Title: Free amino acids in mouse Eμ-Myc lymphoma cells with an intact Odc gene

These are cultured cells of a lymphoma line derived from an Eμ-Myc mouse, in which the Myc oncogene is driven in B cells, whose Odc gene is flanked by loxP sites. The cells carry a doxycycline-inducible vector and here received only the water vehicle, so Odc is still intact. Odc encodes ornithine decarboxylase, the rate-limiting enzyme of polyamine synthesis, which converts ornithine, itself made from arginine, into putrescine. Free amino acids were measured in washed cell pellets with a targeted LC-MS/MS panel.

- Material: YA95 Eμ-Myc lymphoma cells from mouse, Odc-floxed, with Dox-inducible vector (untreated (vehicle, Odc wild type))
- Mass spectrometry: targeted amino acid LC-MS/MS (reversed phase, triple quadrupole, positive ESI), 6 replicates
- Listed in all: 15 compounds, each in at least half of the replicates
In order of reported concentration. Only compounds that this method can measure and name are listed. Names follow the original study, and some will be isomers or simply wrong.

- Alanine
- Glutamic acid
- Glycine
- Glutamine
- Threonine
- Proline
- Aspartic acid
- Serine
- Valine
- Isoleucine
- Leucine
- Phenylalanine
- Tyrosine
- Arginine
- Asparagine

Alanine, glutamate, glycine and glutamine are the most plentiful of the measured amino acids, well ahead of the branched-chain and aromatic amino acids. Arginine and asparagine are among the scarcest. The six replicates are cultures of a single cell line derived from one mouse, not separate animals.